**TG O-22:0_16:0_18:1**

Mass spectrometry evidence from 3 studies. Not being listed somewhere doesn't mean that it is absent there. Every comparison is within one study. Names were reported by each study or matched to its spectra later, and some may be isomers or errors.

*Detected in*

small intestine (Mus musculus); 1 study
liver (Mus musculus); 1 study
blood plasma (Mus musculus); 1 study

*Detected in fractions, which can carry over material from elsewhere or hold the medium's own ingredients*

skeletal muscle, mitochondria (Mus musculus); 1 study